GHR Growth hormone receptor in Homo sapiens

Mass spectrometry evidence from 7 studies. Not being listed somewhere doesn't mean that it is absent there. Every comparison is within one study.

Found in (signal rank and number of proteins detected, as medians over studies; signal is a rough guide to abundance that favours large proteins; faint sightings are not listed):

urine | #1400 of 2500 (2 studies, 1100 to 1600)

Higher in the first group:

in vitro differentiated human SGBS adipocytes | rosiglitazone vs DMSO (4 days) | 2.2x (n=4)
in vitro differentiated human SGBS adipocytes | 10 µM TBBPS vs DMSO (4 days) | 2.2x (n=4)

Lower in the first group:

blood serum from human donors vs blood plasma from human donors | serum vs plasma | 1.9x (n=72)
high-abundance-protein-depleted serum from adult humans | COVID-19 patients vs healthy controls | 1.4x (n=7)
liver tissue of adults | autoimmune hepatitis vs metabolic dysfunction-associated steatotic liver disease | 1.7x (n=15)
in vitro differentiated human SGBS adipocytes | 10 µM TBBPA vs DMSO (8 days) | 2.3x (n=4)

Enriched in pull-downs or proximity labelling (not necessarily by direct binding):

cell surface of human 293T cells | biotinylated glycoproteins vs non-biotinylated background, parental cells | quantified only in PAR surface (n=4)
cell surface of human 293T cells | biotinylated glycoproteins vs non-biotinylated background, TECPR2 mutant cells | quantified only in MUT surface (n=4)